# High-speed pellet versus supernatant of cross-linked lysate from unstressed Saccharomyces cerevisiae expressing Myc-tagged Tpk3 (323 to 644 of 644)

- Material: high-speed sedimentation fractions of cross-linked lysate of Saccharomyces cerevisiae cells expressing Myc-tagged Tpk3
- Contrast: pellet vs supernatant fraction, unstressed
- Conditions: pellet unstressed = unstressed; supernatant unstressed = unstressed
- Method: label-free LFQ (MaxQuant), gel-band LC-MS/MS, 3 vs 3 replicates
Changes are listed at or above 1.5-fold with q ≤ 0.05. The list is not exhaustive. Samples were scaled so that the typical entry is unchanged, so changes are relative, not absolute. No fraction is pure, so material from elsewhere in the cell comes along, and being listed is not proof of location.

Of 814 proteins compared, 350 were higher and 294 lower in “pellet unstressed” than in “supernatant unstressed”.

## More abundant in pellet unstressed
RHO1: 3.8×, 3/3 agree; ENP1: 3.8×, 3/3 agree; YME2: 3.7×, 3/3 agree; PTA1: 3.7×, 2/2 agree; RPC40: 3.7×, 3/3 agree; PNO1: 3.7×, 3/3 agree; PSE1: 3.7×, 3/3 agree; SSF1: 3.7×, 3/3 agree; HRK1: 3.7×, 3/3 agree; RSN1: 3.6×, 3/3 agree; CSL4: 3.6×, 2/2 agree; NUP120: 3.6×, 3/3 agree; CDC12: 3.6×, 3/3 agree; ELO3: 3.6×, 3/3 agree; LEM3: 3.5×, 2/2 agree; HHF1: 3.5×, 3/3 agree; EHD3: 3.5×, 2/2 agree; TIM50: 3.5×, 3/3 agree; NOP15: 3.4×, 3/3 agree; PTK2: 3.4×, 2/2 agree; EMC1: 3.4×, 2/2 agree; STT4: 3.4×, 3/3 agree; SEC61: 3.4×, 3/3 agree.
MYO5: 3.3×, 3/3 agree; GAS1: 3.3×, 3/3 agree; OSH7: 3.3×, 2/2 agree; BRE1: 3.3×, 3/3 agree; OST3: 3.3×, 2/2 agree; RRB1: 3.3×, 3/3 agree; HFD1: 3.3×, 2/2 agree; NSA1: 3.2×, 3/3 agree; BEM2: 3.2×, 3/3 agree; SLA2: 3.2×, 3/3 agree; MOT1: 3.2×, 3/3 agree; NPL3: 3.1×, 3/3 agree; CKA1: 3.1×, 3/3 agree; ESF1: 3.1×, 3/3 agree; ENA5/ENA2/ENA1: 3.1×, 3/3 agree; PRP19: 3.1×, 2/2 agree; WBP1: 3.1×, 3/3 agree; UTP7: 3.1×, 3/3 agree; HRP1: 3.1×, 3/3 agree; SIM1: 3.1×, 2/2 agree; DNF1: 3.1×, 3/3 agree; AAC1: 3×, 2/2 agree; SRP72: 3×, 3/3 agree.
FUN30: 3×, 2/2 agree; HOS3: 2.9×, 3/3 agree; RAP1: 2.9×, 3/3 agree; RFC5: 2.9×, 3/3 agree; TAF5: 2.9×, 3/3 agree; TOM71: 2.9×, 3/3 agree; TAN1: 2.8×, 2/2 agree; MCM7: 2.8×, 2/2 agree; RPF1: 2.8×, 2/2 agree; CDC10: 2.8×, 2/2 agree; YCK1: 2.8×, 2/2 agree; SVL3: 2.8×, 3/3 agree; TYW1: 2.8×, 3/3 agree; DBF2: 2.7×, 2/2 agree; SMT3: 2.7×, 3/3 agree; RSM7: 2.7×, 2/2 agree; YRA1: 2.7×, 3/3 agree; DBP7: 2.7×, 3/3 agree; CBP3: 2.7×, 3/3 agree; ALG12: 2.7×, 3/3 agree; ERG24: 2.7×, 2/2 agree; TSL1: 2.7×, 3/3 agree; SHS1: 2.7×, 3/3 agree.
GIP3: 2.6×, 2/2 agree; SEC72: 2.6×, 2/2 agree; ERG12: 2.6×, 2/2 agree; NUP159: 2.6×, 3/3 agree; SCS2: 2.6×, 3/3 agree; RPC82: 2.6×, 2/2 agree; RSM23: 2.6×, 3/3 agree; TY1B-MR1: 2.6×, 3/3 agree; MCM5: 2.6×, 3/3 agree; RFC3: 2.5×, 2/2 agree; CWH43: 2.5×, 2/2 agree; PIS1: 2.5×, 2/2 agree; YNR021W: 2.4×, 3/3 agree; MLP1: 2.4×, 2/2 agree; YET3: 2.4×, 3/3 agree; RPL9B: 2.4×, 3/3 agree; YCP4: 2.4×, 3/3 agree; HEH2: 2.4×, 2/2 agree; RSC3: 2.4×, 2/2 agree; POL1: 2.4×, 3/3 agree; ODC2: 2.3×, 3/3 agree; PHB2: 2.3×, 3/3 agree; LOS1: 2.3×, 2/2 agree.
TIF6: 2.3×, 3/3 agree; MRN1: 2.3×, 2/2 agree; SPC110: 2.3×, 3/3 agree; KRE6: 2.3×, 3/3 agree; ARE2: 2.3×, 2/2 agree; LYS20: 2.3×, 2/2 agree; ALE1: 2.3×, 2/2 agree; PAT1: 2.3×, 3/3 agree; RMD9: 2.3×, 2/2 agree; CKA2: 2.3×, 3/3 agree; MCM2: 2.3×, 2/2 agree; SEH1: 2.2×, 3/3 agree; BRE5: 2.2×, 2/2 agree; PAN1: 2.2×, 3/3 agree; RPO31: 2.2×, 3/3 agree; POB3: 2.2×, 3/3 agree; CDC3: 2.2×, 3/3 agree; CHO2: 2.2×, 3/3 agree; NMA1: 2.2×, 2/2 agree; TAF12: 2.2×, 2/2 agree; APL2: 2.1×, 2/2 agree; SEC6: 2.1×, 2/2 agree; SWI3: 2.1×, 2/2 agree.
RPO41: 2.1×, 2/2 agree; RHO5: 2.1×, 2/2 agree; NDE1: 2.1×, 3/3 agree; RFC4: 2.1×, 2/2 agree; TAF6: 2×, 3/3 agree; MYO4: 2×, 2/2 agree; MRPL40: 2×, 2/2 agree; GNP1: 2×, 3/3 agree; RPB8: 2×, 2/2 agree; DIM1: 2×, 2/2 agree; SPT5: 2×, 3/3 agree; SPT16: 2×, 3/3 agree; SXM1: 2×, 3/3 agree; RFA1: 1.9×, 3/3 agree; TOM40: 1.9×, 3/3 agree; RTS1: 1.9×, 2/2 agree; NPL6: 1.9×, 3/3 agree; SNU114: 1.9×, 2/2 agree; RPL22A: 1.9×, 2/2 agree; TRA1: 1.9×, 3/3 agree; MET18: 1.9×, 2/2 agree; STH1: 1.9×, 3/3 agree; REB1: 1.9×, 3/3 agree.
SCP160: 1.8×, 3/3 agree; ALG9: 1.8×, 3/3 agree; IFA38: 1.8×, 3/3 agree; DHH1: 1.8×, 3/3 agree; KTR3: 1.8×, 2/2 agree; POM33: 1.8×, 3/3 agree; YPK1: 1.8×, 2/2 agree; PMT4: 1.8×, 2/2 agree; RET1: 1.8×, 3/3 agree; NAB3: 1.8×, 2/2 agree; RAS2: 1.8×, 3/3 agree; MRPS5: 1.8×, 2/2 agree; KAP104: 1.7×, 3/3 agree; SRP1: 1.7×, 3/3 agree; RSC9: 1.7×, 2/2 agree; HEK2: 1.7×, 3/3 agree; MRPL3: 1.7×, 2/2 agree; HTB1/HTB2: 1.7×, 3/3 agree; SRP54: 1.7×, 2/2 agree; FAA3: 1.7×, 2/2 agree; OAC1: 1.7×, 3/3 agree; ARX1: 1.7×, 3/3 agree; NUP2: 1.7×, 3/3 agree.
CEX1: 1.7×, 2/2 agree; RSP5: 1.6×, 3/3 agree; SSB2: 1.6×, 2/2 agree; LSB3/YSC84: 1.6×, 2/2 agree; RET2: 1.6×, 3/3 agree; XRN1: 1.6×, 3/3 agree; MCM6: 1.6×, 3/3 agree; SEC18: 1.5×, 3/3 agree; HRR25: 1.5×, 2/2 agree; ISW1: 1.5×, 3/3 agree; STO1: 1.5×, 3/3 agree; MRP1: 1.5×, 2/2 agree; RPS13: 1.5×, 3/3 agree.

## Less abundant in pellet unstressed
BCY1: 5×, 3/3 agree; GLR1: 5×, 2/2 agree; VMA1: 5×, 3/3 agree; CCT7: 4.9×, 3/3 agree; CCT4: 4.8×, 3/3 agree; KGD1: 4.8×, 3/3 agree; IMD4: 4.7×, 3/3 agree; ZUO1: 4.7×, 3/3 agree; ILV2: 4.6×, 3/3 agree; RPT3: 4.5×, 3/3 agree; RPN6: 4.5×, 3/3 agree; ARC35: 4.5×, 2/2 agree; CDC19: 4.4×, 3/3 agree; TCP1: 4.4×, 3/3 agree; TEF4: 4.4×, 3/3 agree; VPH1: 4.3×, 3/3 agree; SHM2: 4.3×, 3/3 agree; ADH1: 4.2×, 3/3 agree; SUB2: 4.2×, 3/3 agree; FUM1: 4.1×, 3/3 agree; RPN5: 4×, 3/3 agree; YBT1: 4×, 2/2 agree; SEC31: 4×, 3/3 agree; RPL23B/RPL23A: 4×, 3/3 agree; RPS17B/RPS17A: 3.9×, 3/3 agree.
FPR1: 3.9×, 2/2 agree; RPL24B: 3.8×, 3/3 agree; FAA1: 3.8×, 3/3 agree; ADE3: 3.8×, 3/3 agree; BFR1: 3.7×, 3/3 agree; NAT1: 3.6×, 3/3 agree; CCT2: 3.6×, 3/3 agree; TUB1: 3.6×, 3/3 agree; CDC48: 3.5×, 3/3 agree; RPS7A: 3.5×, 3/3 agree; RPL36B: 3.3×, 3/3 agree; CYC8: 3.2×, 2/2 agree; RPL2B/RPL2A: 3.1×, 3/3 agree; PUS1: 3.1×, 2/2 agree; ACT1: 3.1×, 3/3 agree; RPS23B/RPS23A: 3×, 3/3 agree; TIF5: 3×, 3/3 agree; PIM1: 3×, 2/2 agree; BMH2: 3×, 3/3 agree; TIF34: 3×, 3/3 agree; TRP3: 3×, 2/2 agree; FAS2: 3×, 3/3 agree; VTC4: 2.9×, 3/3 agree; RPL8B: 2.9×, 3/3 agree; RPS1B: 2.9×, 3/3 agree.
PMT1: 2.8×, 2/2 agree; RPL19B/RPL19A: 2.8×, 3/3 agree; RPG1: 2.8×, 3/3 agree; TPD3: 2.8×, 2/2 agree; KAR2: 2.8×, 3/3 agree; CRN1: 2.8×, 3/3 agree; ACS2: 2.7×, 3/3 agree; RPT6: 2.7×, 2/2 agree; ARP3: 2.7×, 2/2 agree; SSA1: 2.7×, 3/3 agree; PRS3: 2.7×, 2/2 agree; RPS4B/RPS4A: 2.7×, 3/3 agree; RPS19B/RPS19A: 2.6×, 3/3 agree; SAR1: 2.6×, 3/3 agree; IKI3: 2.6×, 2/2 agree; TPA1: 2.6×, 3/3 agree; RPL28: 2.6×, 3/3 agree; HSC82: 2.6×, 3/3 agree; AHA1: 2.6×, 3/3 agree; GCD11: 2.5×, 3/3 agree; MYO2: 2.5×, 3/3 agree; RPS22B/RPS22A: 2.5×, 3/3 agree; RPL1B/RPL1A: 2.5×, 3/3 agree; VMA2: 2.5×, 3/3 agree; ILV1: 2.5×, 3/3 agree.
RPT1: 2.5×, 3/3 agree; CDS1: 2.5×, 3/3 agree; RPT2: 2.5×, 3/3 agree; ASC1: 2.5×, 3/3 agree; TUB2: 2.5×, 3/3 agree; HSP104: 2.4×, 3/3 agree; ASP1: 2.4×, 2/2 agree; FAS1: 2.4×, 3/3 agree; SEC23: 2.4×, 3/3 agree; VMA13: 2.3×, 3/3 agree; NDI1: 2.3×, 2/2 agree; RPL27A/RPL27B: 2.3×, 3/3 agree; CCT8: 2.3×, 3/3 agree; RPL26B: 2.3×, 3/3 agree; ARB1: 2.3×, 3/3 agree; RPL14B/RPL14A: 2.3×, 3/3 agree; ERG9: 2.2×, 3/3 agree; RPL43B/RPL43A: 2.2×, 3/3 agree; GUA1: 2.2×, 3/3 agree; CLU1: 2.1×, 3/3 agree; SPT6: 2.1×, 3/3 agree; RPS6B/RPS6A: 2.1×, 3/3 agree; RPL25: 2.1×, 3/3 agree; RPS1A: 2.1×, 3/3 agree; RPL10: 2.1×, 3/3 agree.
RPS7B: 2.1×, 3/3 agree; GGA2: 2.1×, 3/3 agree; SSZ1: 2.1×, 3/3 agree; RPS16B/RPS16A: 2×, 3/3 agree; RPL20B/RPL20A: 2×, 3/3 agree; URA2: 2×, 3/3 agree; RPL3: 2×, 3/3 agree; SEC24: 2×, 3/3 agree; RLI1: 2×, 3/3 agree; RPL17A: 1.9×, 3/3 agree; FAA4: 1.9×, 2/2 agree; RTN1: 1.9×, 3/3 agree; YOL098C: 1.9×, 2/2 agree; COP1: 1.9×, 3/3 agree; RPL34A/RPL34B: 1.9×, 3/3 agree; RPS8B/RPS8A: 1.9×, 3/3 agree; YEF3: 1.9×, 3/3 agree; EFT1: 1.9×, 3/3 agree; ECM29: 1.9×, 2/2 agree; RPL4A: 1.9×, 3/3 agree; YGR054W: 1.8×, 3/3 agree; NCL1: 1.8×, 3/3 agree; RPL9A: 1.8×, 3/3 agree; PHO88: 1.8×, 3/3 agree; PRO3: 1.8×, 3/3 agree.
YOP1: 1.8×, 3/3 agree; ACC1: 1.8×, 3/3 agree; RPS18B/RPS18A: 1.7×, 3/3 agree; SEC4: 1.7×, 2/2 agree; PDA1: 1.7×, 3/3 agree; NIP1: 1.7×, 3/3 agree; KTR1: 1.7×, 2/2 agree; YDJ1: 1.7×, 3/3 agree; TIF4631: 1.7×, 3/3 agree; SSC1: 1.6×, 3/3 agree; TUP1: 1.6×, 3/3 agree; ARF1: 1.6×, 3/3 agree; SEC27: 1.6×, 3/3 agree; RPB2: 1.6×, 3/3 agree; MNN1: 1.6×, 3/3 agree; SUI3: 1.6×, 3/3 agree; SRV2: 1.6×, 2/2 agree; RPL5: 1.6×, 3/3 agree; RVB2: 1.5×, 3/3 agree; SDH1: 1.5×, 3/3 agree; RPS11B/RPS11A: 1.5×, 3/3 agree; SAC6: 1.5×, 3/3 agree; RPS2: 1.5×, 3/3 agree.